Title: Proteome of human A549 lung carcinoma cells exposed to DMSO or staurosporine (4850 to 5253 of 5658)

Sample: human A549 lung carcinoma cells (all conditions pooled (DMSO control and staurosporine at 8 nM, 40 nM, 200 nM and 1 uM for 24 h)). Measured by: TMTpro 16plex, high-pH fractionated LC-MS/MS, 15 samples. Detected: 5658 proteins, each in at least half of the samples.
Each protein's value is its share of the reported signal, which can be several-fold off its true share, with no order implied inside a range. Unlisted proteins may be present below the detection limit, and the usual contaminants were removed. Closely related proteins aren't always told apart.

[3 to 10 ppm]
  ABCB8 – Mitochondrial potassium channel ATP-binding subunit
  ACP6 – Lysophosphatidic acid phosphatase type 6
  ADGRL2 – Adhesion G protein-coupled receptor L2
  ADPRH – ADP-ribosylhydrolase ARH1
  AK4 – Adenylate kinase 4, mitochondrial
  AKT3 – RAC-gamma serine/threonine-protein kinase
  AKTIP – AKT-interacting protein
  ALG11 – GDP-Man:Man(3)GlcNAc(2)-PP-Dol alpha-1,2-mannosyltransferase
  ALG6 – Dolichyl pyrophosphate Man9GlcNAc2 alpha-1,3-glucosyltransferase
  ALG9 – Alpha-1,2-mannosyltransferase ALG9
  ALKBH1 – Nucleic acid dioxygenase ALKBH1
  AMIGO2 – Amphoterin-induced protein 2
  AMOTL2 – Angiomotin-like protein 2
  ANKRD2 – Ankyrin repeat domain-containing protein 2
  ANKRD54 – Ankyrin repeat domain-containing protein 54
  AP1S2 – AP-1 complex subunit sigma-2
  APBB1/APBB2 – Amyloid beta precursor protein binding family B member 1
  APC – Adenomatous polyposis coli protein
  APLP2 – Amyloid beta precursor like protein 2
  ARHGAP21 – Rho GTPase-activating protein 21
  ARHGEF16 – Rho guanine nucleotide exchange factor 16
  ARID2 – AT-rich interactive domain-containing protein 2
  ARL2BP – ADP-ribosylation factor-like protein 2-binding protein
  ASCC1 – Activating signal cointegrator 1 complex subunit 1
  ATF7IP – Activating transcription factor 7-interacting protein 1
  ATN1 – Atrophin-1
  B4GALNT1 – Beta-1,4 N-acetylgalactosaminyltransferase 1
  B4GAT1 – Beta-1,4-glucuronyltransferase 1
  BCL2L13 – Bcl-2-like protein 13
  BEND3 – BEN domain-containing protein 3
  BICRA – BRD4-interacting chromatin-remodeling complex-associated protein
  BIRC5 – Baculoviral IAP repeat-containing protein 5
  BMP2K – BMP-2-inducible protein kinase
  BMPR2 – Bone morphogenetic protein receptor type-2
  BPGM – Bisphosphoglycerate mutase
  BRAP – BRCA1-associated protein
  BRD1 – Bromodomain-containing protein 1
  BRMS1 – Breast cancer metastasis-suppressor 1
  C11orf54 – Ester hydrolase C11orf54
  C5orf22 – UPF0489 protein C5orf22
  CACUL1 – CDK2-associated and cullin domain-containing protein 1
  CALCOCO1 – Calcium-binding and coiled-coil domain-containing protein 1
  CAPN7 – Calpain-7
  CARNMT1 – Carnosine N-methyltransferase
  CASP2 – Caspase-2
  CCNA2 – Cyclin-A2
  CCNK – Cyclin-K
  CD38 – ADP-ribosyl cyclase/cyclic ADP-ribose hydrolase 1
  CDK17/CDK18/CDK16 – Cyclin-dependent kinase 17
  CDK5RAP2 – CDK5 regulatory subunit-associated protein 2
  CDK8/CDK19 – Cyclin-dependent kinase 8
  CDK9 – Cyclin-dependent kinase 9
  CDS2 – Phosphatidate cytidylyltransferase 2
  CENPS – Centromere protein S
  CENPU – Centromere protein U
  CEP192 – Centrosomal protein of 192 kDa
  CEP44 – Centrosomal protein of 44 kDa
  CFAP43 – Cilia- and flagella-associated protein 43
  CHD6 – Chromodomain-helicase-DNA-binding protein 6
  CHEK2 – Serine/threonine-protein kinase Chk2
  CHFR – E3 ubiquitin-protein ligase CHFR
  CHPF2 – Chondroitin sulfate glucuronyltransferase
  CIC – Protein capicua homolog
  CKAP2L – Cytoskeleton-associated protein 2-like
  CKMT1A – Creatine kinase U-type, mitochondrial
  CKS1B – Cyclin-dependent kinases regulatory subunit 1
  CNOT4 – CCR4-NOT transcription complex subunit 4
  CNTNAP3/CNTNAP3B – Contactin-associated protein-like 3
  COL18A1 – Collagen alpha-1(XVIII) chain
  COMMD7 – COMM domain-containing protein 7
  COMP – Cartilage oligomeric matrix protein
  COMTD1 – Catechol O-methyltransferase domain-containing protein 1
  COPS7B – COP9 signalosome complex subunit 7b
  COQ8A – Atypical kinase COQ8A, mitochondrial
  CRTC1 – CREB-regulated transcription coactivator 1
  CRYBG3 – Very large A-kinase anchor protein
  CSNK1G1/CSNK1G2/CSNK1G3 – Casein kinase I isoform gamma-1
  CTDSP1/CTDSPL – Carboxy-terminal domain RNA polymerase II polypeptide A small phosphatase 1
  CTDSPL2 – CTD small phosphatase-like protein 2
  CTIF – CBP80/20-dependent translation initiation factor
  CUEDC1 – CUE domain-containing protein 1
  CYB5R4 – Cytochrome b5 reductase 4
  DCAF13 – DDB1- and CUL4-associated factor 13
  DCBLD1 – Discoidin, CUB and LCCL domain-containing protein 1
  DCP1A – mRNA-decapping enzyme 1A
  DCTN5 – Dynactin subunit 5
  DCUN1D3 – DCN1-like protein 3
  DDHD2 – Triacylglycerol hydrolase DDHD2
  DGAT1 – Diacylglycerol O-acyltransferase 1
  DGLUCY – D-glutamate cyclase, mitochondrial
  DHPS – Deoxyhypusine synthase
  DHRS7B – Dehydrogenase/reductase SDR family member 7B
  DHX35 – Probable ATP-dependent RNA helicase DHX35
  DIS3L – DIS3-like exonuclease 1
  DNAJC12 – DnaJ homolog subfamily C member 12
  DNAJC16 – DnaJ homolog subfamily C member 16
  DNAJC19 – Mitochondrial import inner membrane translocase subunit TIM14
  DPP8 – Dipeptidyl peptidase 8
  DUS1L – tRNA-dihydrouridine(16/17) synthase [NAD(P)(+)]-like
  DYM – Dymeclin
  ECSIT – Evolutionarily conserved signaling intermediate in Toll pathway, mitochondrial
  EEF2K – Eukaryotic elongation factor 2 kinase
  EEPD1 – Endonuclease/exonuclease/phosphatase family domain-containing protein 1
  EML3 – Echinoderm microtubule-associated protein-like 3
  EPB41 – Protein 4.1
  EPHX2 – Bifunctional epoxide hydrolase 2
  EPPK1 – Epiplakin
  ERCC1 – DNA excision repair protein ERCC-1
  ESPL1 – Separin
  ESS2 – Splicing factor ESS-2 homolog
  ETV6 – Transcription factor ETV6
  EYA4 – Protein phosphatase EYA4
  F8A1 – 40-kDa huntingtin-associated protein
  FAM177A1 – Protein FAM177A1
  FAM204A – Protein FAM204A
  FBN2 – Fibrillin-2
  FBXL20 – F-box/LRR-repeat protein 20
  FBXO2 – F-box only protein 2
  FBXO28 – F-box only protein 28
  FCF1 – rRNA-processing protein FCF1 homolog
  FHIP1B – FHF complex subunit HOOK-interacting protein 1B
  FHIP2B – FHF complex subunit HOOK-interacting protein 2B
  FIBP – Acidic fibroblast growth factor intracellular-binding protein
  FOXA2 – Hepatocyte nuclear factor 3-beta
  FZD6 – Frizzled-6
  GALK2 – N-acetylgalactosamine kinase
  GATAD1 – GATA zinc finger domain-containing protein 1
  GATM – Glycine amidinotransferase, mitochondrial
  GCA – Grancalcin
  GDAP2 – Ganglioside-induced differentiation-associated protein 2
  GDPGP1 – GDP-D-glucose phosphorylase 1
  GFER – FAD-linked sulfhydryl oxidase ALR
  GGACT – Gamma-glutamylaminecyclotransferase
  GJA1 – Gap junction alpha-1 protein
  GOLPH3L – Golgi phosphoprotein 3-like
  GPS2 – G protein pathway suppressor 2
  GPT2/GPT – Alanine aminotransferase 2
  GRB14 – Growth factor receptor-bound protein 14
  GSTCD – Glutathione S-transferase C-terminal domain-containing protein
  GTF3A – Transcription factor IIIA
  GULP1 – PTB domain-containing engulfment adapter protein 1
  GZF1 – GDNF-inducible zinc finger protein 1
  HAX1 – HCLS1-associated protein X-1
  HDAC4 – Histone deacetylase 4
  HDAC7 – Histone deacetylase 7
  HDHD3 – Haloacid dehalogenase-like hydrolase domain-containing protein 3
  HEATR5B – HEAT repeat-containing protein 5B
  HELZ – Probable helicase with zinc finger domain
  HFE – Hereditary hemochromatosis protein
  HINT3 – Adenosine 5'-monophosphoramidase HINT3
  HJURP – Holliday junction recognition protein
  IFT140 – Intraflagellar transport protein 140 homolog
  IFT20 – Intraflagellar transport protein 20 homolog
  IFT56 – Intraflagellar transport protein 56
  IGFBP7 – Insulin-like growth factor-binding protein 7
  INPP4B – Inositol polyphosphate 4-phosphatase type II
  INTS6 – Integrator complex subunit 6
  IPO8 – Importin-8
  IRAK1 – Interleukin-1 receptor-associated kinase 1
  IRAK4 – Interleukin-1 receptor-associated kinase 4
  ITPR1 – Inositol 1,4,5-trisphosphate-gated calcium channel ITPR1
  KATNAL1 – Katanin p60 ATPase-containing subunit A-like 1
  KCTD3 – BTB/POZ domain-containing protein KCTD3
  KCTD5 – BTB/POZ domain-containing protein KCTD5
  KIF7 – Kinesin-like protein KIF7
  KMT2A – Histone-lysine N-methyltransferase 2A
  LAMA3 – Laminin subunit alpha-3
  LAMC2 – Laminin subunit gamma-2
  LENG8 – Leukocyte receptor cluster member 8
  LIN9 – Protein lin-9 homolog
  LMBRD1 – Lysosomal cobalamin transport escort protein LMBD1
  LMBRD2 – G-protein coupled receptor-associated protein LMBRD2
  LMF2 – Lipase maturation factor 2
  LONRF2 – LON peptidase N-terminal domain and RING finger protein 2
  LRCH1 – Leucine-rich repeat and calponin homology domain-containing protein 1
  LRCH3 – DISP complex protein LRCH3
  LRP6 – Low-density lipoprotein receptor-related protein 6
  LRRC14 – Leucine-rich repeat-containing protein 14
  MADD – MAP kinase-activating death domain protein
  MAGED1 – Melanoma-associated antigen D1
  MAP3K2 – Mitogen-activated protein kinase kinase kinase 2
  MAP9 – Microtubule-associated protein 9
  MARK3 – MAP/microtubule affinity-regulating kinase 3
  MBD1 – Methyl-CpG-binding domain protein 1
  MCCC1 – Methylcrotonoyl-CoA carboxylase subunit alpha, mitochondrial
  MCUR1 – Mitochondrial calcium uniporter regulator 1
  MEN1 – Menin
  MGAT4B – Alpha-1,3-mannosyl-glycoprotein 4-beta-N-acetylglucosaminyltransferase B
  MIB1 – E3 ubiquitin-protein ligase MIB1
  MIEF1 – Mitochondrial dynamics protein MIEF1
  MIS12 – Protein MIS12 homolog
  MKRN1 – E3 ubiquitin-protein ligase makorin-1
  MOCS2 – Molybdopterin synthase catalytic subunit
  MRPL53 – Large ribosomal subunit protein mL53
  MTFR1 – Mitochondrial fission regulator 1
  MUS81 – Structure-specific endonuclease subunit MUS81
  MYL6B – Myosin light chain 6B
  NADSYN1 – Glutamine-dependent NAD(+) synthetase
  NCAPH2 – Condensin-2 complex subunit H2
  NCKIPSD – NCK-interacting protein with SH3 domain
  NCOA4 – Nuclear receptor coactivator 4
  NCOA6 – Nuclear receptor coactivator 6
  NDST1 – Bifunctional heparan sulfate N-deacetylase/N-sulfotransferase 1
  NEIL2 – Endonuclease 8-like 2
  NELFCD – Negative elongation factor C/D
  NEU1 – Sialidase-1
  NFKBIB – NF-kappa-B inhibitor beta
  NFU1 – NFU1 iron-sulfur cluster scaffold homolog, mitochondrial
  NGEF – Ephexin-1
  NGRN – Neugrin
  NME7 – Nucleoside diphosphate kinase homolog 7
  NMNAT1 – Nicotinamide/nicotinic acid mononucleotide adenylyltransferase 1
  NMRAL1 – NmrA-like family domain-containing protein 1
  NOL12 – Nucleolar protein 12
  NOTCH2 – Neurogenic locus notch homolog protein 2
  NOTCH3 – Neurogenic locus notch homolog protein 3
  NUBPL – Iron-sulfur cluster transfer protein NUBPL
  NUDT16L1 – Tudor-interacting repair regulator protein
  NUP42 – Nucleoporin NUP42
  OARD1 – ADP-ribose glycohydrolase OARD1
  ODF2 – Outer dense fiber protein 2
  OGFOD3 – 2-oxoglutarate and iron-dependent oxygenase domain-containing protein 3
  OTULINL – Inactive ubiquitin thioesterase OTULINL
  P3H2 – Prolyl 3-hydroxylase 2
  PAIP2 – Polyadenylate-binding protein-interacting protein 2
  PANK4 – 4'-phosphopantetheine phosphatase
  PARP2 – Poly [ADP-ribose] polymerase 2
  PCNT – Pericentrin
  PCNX3 – Pecanex-like protein 3
  PDE1C – Dual specificity calcium/calmodulin-dependent 3',5'-cyclic nucleotide phosphodiesterase 1C
  PEAK1 – Inactive tyrosine-protein kinase PEAK1
  PEX10 – Peroxisome biogenesis factor 10
  PEX5 – Peroxisomal targeting signal 1 receptor
  PHC1 – Polyhomeotic-like protein 1
  PHF2 – Lysine-specific demethylase PHF2
  PLCG2 – 1-phosphatidylinositol 4,5-bisphosphate phosphodiesterase gamma-2
  PLEK – Pleckstrin
  PLSCR1 – Phospholipid scramblase 1
  PMS1 – PMS1 protein homolog 1
  PNPLA2 – Patatin-like phospholipase domain-containing protein 2
  POLR3E – DNA-directed RNA polymerase III subunit RPC5
  PPP2R2D – Serine/threonine-protein phosphatase 2A 55 kDa regulatory subunit B delta isoform
  PPP4R3B – Serine/threonine-protein phosphatase 4 regulatory subunit 3B
  PRAME – Melanoma antigen preferentially expressed in tumors
  PRCP – Lysosomal Pro-X carboxypeptidase
  PRICKLE3 – Prickle planar cell polarity protein 3
  PRMT7 – Protein arginine N-methyltransferase 7
  PRMT9 – Protein arginine N-methyltransferase 9
  PRPF40B – Pre-mRNA-processing factor 40 homolog B
  PRR12 – Proline-rich protein 12
  PRXL2C – Peroxiredoxin-like 2C
  PSMC3IP – Homologous-pairing protein 2 homolog
  PTP4A2 – Protein tyrosine phosphatase type IVA 2
  PTPMT1 – Phosphatidylglycerophosphatase and protein-tyrosine phosphatase 1
  PUS7L – Pseudouridylate synthase PUS7L
  PYROXD2 – Pyridine nucleotide-disulfide oxidoreductase domain-containing protein 2
  QRSL1 – Glutamyl-tRNA(Gln) amidotransferase subunit A, mitochondrial
  QSER1 – Glutamine and serine-rich protein 1
  RAB11FIP2 – Rab11 family-interacting protein 2
  RAB11FIP5 – Rab11 family-interacting protein 5
  RAB29 – Ras-related protein Rab-7L1
  RAB8B – Ras-related protein Rab-8B
  RAD18 – E3 ubiquitin-protein ligase RAD18
  RAPH1 – Ras-associated and pleckstrin homology domains-containing protein 1
  RASA2 – Ras GTPase-activating protein 2
  RASAL2 – Ras GTPase-activating protein nGAP
  RBCK1 – RanBP-type and C3HC4-type zinc finger-containing protein 1
  RBFOX3/RBFOX2/RBFOX1 – RNA binding protein fox-1 homolog 3
  RBPJ – Recombining binding protein suppressor of hairless
  RCE1 – CAAX prenyl protease 2
  REL – Proto-oncogene c-Rel
  RFFL – E3 ubiquitin-protein ligase rififylin
  RNF169 – E3 ubiquitin-protein ligase RNF169
  RNF170 – E3 ubiquitin-protein ligase RNF170
  RNF214 – RING finger protein 214
  RNLS – Renalase
  RPP25 – Ribonuclease P protein subunit p25
  RPUSD2 – Pseudouridylate synthase RPUSD2
  RRAGC – Ras-related GTP-binding protein C
  RSL24D1 – Probable ribosome biogenesis protein RLP24
  RTTN – Rotatin
  RWDD2B – RWD domain-containing protein 2B
  S100A3 – Protein S100-A3
  SAMD1 – Sterile alpha motif domain-containing protein 1
  SAMD9 – Sterile alpha motif domain-containing protein 9
  SARAF – Store-operated calcium entry-associated regulatory factor
  SERPINB8 – Serpin B8
  SETD2 – Histone-lysine N-methyltransferase SETD2
  SETDB1 – Histone-lysine N-methyltransferase SETDB1
  SGSH – N-sulphoglucosamine sulphohydrolase
  SIRT6 – NAD-dependent protein deacylase sirtuin-6
  SLC25A46 – Mitochondrial outer membrane protein SLC25A46
  SLC30A5 – Proton-coupled zinc antiporter SLC30A5
  SLC35E1 – Solute carrier family 35 member E1
  SLC39A7 – Zinc transporter SLC39A7
  SLC8A3 – Sodium/calcium exchanger 3
  SLFN11 – Schlafen family member 11
  SLU7 – Pre-mRNA-splicing factor SLU7
  SMC1B – Structural maintenance of chromosomes protein 1B
  SMURF2 – E3 ubiquitin-protein ligase SMURF2
  SNX11 – Sorting nexin-11
  SNX15 – Sorting nexin-15
  SPARC – SPARC
  SPG21 – Maspardin
  SPOUT1 – 28S rRNA (uridine-N(3))-methyltransferase
  SPPL2A – Signal peptide peptidase-like 2A
  SPTBN2 – Spectrin beta chain, non-erythrocytic 2
  SRBD1 – S1 RNA-binding domain-containing protein 1
  SSH1 – Protein phosphatase Slingshot homolog 1
  STAM2 – Signal transducing adapter molecule 2
  STAT6 – Signal transducer and activator of transcription 6
  STBD1 – Starch-binding domain-containing protein 1
  STK32C – Serine/threonine-protein kinase 32C
  STX16 – Syntaxin-16
  SUDS3 – Sin3 histone deacetylase corepressor complex component SDS3
  SUFU – Suppressor of fused homolog
  SURF2 – Surfeit locus protein 2
  SVIP – Small VCP/p97-interacting protein
  TAMM41 – Phosphatidate cytidylyltransferase, mitochondrial
  TANGO6 – Transport and Golgi organization protein 6 homolog
  TARBP1 – tRNA (guanosine(18)-2'-O)-methyltransferase TARBP1
  TASOR2 – Protein TASOR 2
  TBC1D10A – TBC1 domain family member 10A
  TBC1D8 – TBC1 domain family member 8
  TCF20 – Transcription factor 20
  TEAD1/TEAD4/TEAD3/… – Transcriptional enhancer factor TEF-1
  THAP12 – 52 kDa repressor of the inhibitor of the protein kinase
  THBS1 – Thrombospondin-1
  THBS4 – Thrombospondin-4
  THG1L – Probable tRNA(His) guanylyltransferase
  THTPA – Thiamine-triphosphatase
  TIMM17B – Mitochondrial import inner membrane translocase subunit Tim17-B
  TIMP1 – Metalloproteinase inhibitor 1
  TLK2 – Serine/threonine-protein kinase tousled-like 2
  TMA7 – Translation machinery-associated protein 7
  TMEM106B – Transmembrane protein 106B
  TMEM115 – Transmembrane protein 115
  TMEM131 – Transmembrane protein 131
  TMEM161A – Transmembrane protein 161A
  TMEM87A – Transmembrane protein 87A
  TNFAIP8 – Tumor necrosis factor alpha-induced protein 8
  TNFRSF10D – Tumor necrosis factor receptor superfamily member 10D
  TNFRSF1A – Tumor necrosis factor receptor superfamily member 1A
  TOMM6 – Mitochondrial import receptor subunit TOM6 homolog
  TOR1B – Torsin-1B
  TOR4A – Torsin-4A
  TOX4 – TOX high mobility group box family member 4
  TPCN1 – Two pore channel protein 1
  TRAF4 – TNF receptor-associated factor 4
  TRAPPC2L – Trafficking protein particle complex subunit 2-like protein
  TRIM24 – Transcription intermediary factor 1-alpha
  TRIM26 – Tripartite motif-containing protein 26
  TRIM3 – Tripartite motif-containing protein 3
  TRIM65 – E3 ubiquitin-protein ligase TRIM65
  TRIM9 – E3 ubiquitin-protein ligase TRIM9
  TRMT10A – tRNA methyltransferase 10 homolog A
  TRMT61B – tRNA (adenine(58)-N(1))-methyltransferase, mitochondrial
  TSC1 – Hamartin
  TSEN54 – tRNA-splicing endonuclease subunit Sen54
  TSPYL1 – Testis-specific Y-encoded-like protein 1
  TSSC4 – U5 small nuclear ribonucleoprotein TSSC4
  TUT7 – Terminal uridylyltransferase 7
  TVP23B/TVP23C – Golgi apparatus membrane protein TVP23 homolog B
  TYMS – Thymidylate synthase
  UBE2E2/UBE2E3 – Ubiquitin-conjugating enzyme E2 E2
  UBE2G2 – Ubiquitin-conjugating enzyme E2 G2
  UBTD2 – Ubiquitin domain-containing protein 2
  UBXN2A – UBX domain-containing protein 2A
  ULK3 – Serine/threonine-protein kinase ULK3
  UNG – Uracil-DNA glycosylase
  UPF3B – Regulator of nonsense transcripts 3B
  UQCC2 – Ubiquinol-cytochrome c reductase complex assembly factor 2
  USP16 – Ubiquitin carboxyl-terminal hydrolase 16
  USP22/USP27X – Ubiquitin carboxyl-terminal hydrolase 22
  USP4 – Ubiquitin carboxyl-terminal hydrolase 4
  UTP3 – Something about silencing protein 10
  VAMP3 – Vesicle-associated membrane protein 3
  VEZF1 – Vascular endothelial zinc finger 1
  VPS8 – Vacuolar protein sorting-associated protein 8 homolog
  WDR35 – WD repeat-containing protein 35
  WDR6 – tRNA (34-2'-O)-methyltransferase regulator WDR6
  WDR76 – WD repeat-containing protein 76
  WDR83 – WD repeat domain-containing protein 83
  WDR91 – WD repeat-containing protein 91
  WDSUB1 – WD repeat, SAM and U-box domain-containing protein 1
  WWC3 – Protein WWC3
  WWTR1 – WW domain-containing transcription regulator protein 1
  XPR1 – Solute carrier family 53 member 1
  YAE1 – Protein YAE1 homolog
  YAP1 – Transcriptional coactivator YAP1
  ZBTB7A – Zinc finger and BTB domain-containing protein 7A
  ZC3H8 – Zinc finger CCCH domain-containing protein 8
  ZDHHC18 – Palmitoyltransferase ZDHHC18
  ZFP91 – E3 ubiquitin-protein ligase ZFP91
  ZFYVE1 – Zinc finger FYVE domain-containing protein 1
  ZMYM1 – Zinc finger MYM-type protein 1
  ZMYM2 – Zinc finger MYM-type protein 2
  ZMYM4 – Zinc finger MYM-type protein 4
  ZNF24 – Zinc finger protein 24
  ZNF280C – Zinc finger protein 280C
  ZNF318 – Zinc finger protein 318
  ZNF593 – Zinc finger protein 593
  ZNF800 – Zinc finger protein 800
  ZSWIM8 – Zinc finger SWIM domain-containing protein 8